Title: SAE1 (SUMO-activating enzyme subunit 1), Macaca mulatta

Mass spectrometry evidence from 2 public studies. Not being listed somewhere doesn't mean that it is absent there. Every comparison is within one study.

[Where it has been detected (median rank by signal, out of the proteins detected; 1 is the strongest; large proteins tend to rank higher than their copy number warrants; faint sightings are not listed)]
- pituitary gland  rank 1400 of 7200 (1 study)
- fallopian tube  rank 1300 of 6400 (1 study)
- spleen  rank 1600 of 6400 (1 study)
- thymus  rank 2000 of 6800 (1 study)
- primary visual cortex  rank 830 of 1200 (1 study)
- lung  rank 2100 of 6200 (1 study)
- femoral artery  rank 1700 of 3500 (1 study)
- pancreas  rank 2400 of 5300 (1 study)
- cecum  rank 2900 of 6500 (1 study)
- hippocampus  rank 3000 of 5800 (1 study)
- frontal pole  rank 3300 of 6000 (1 study)
- duodenum  rank 3900 of 5900 (1 study)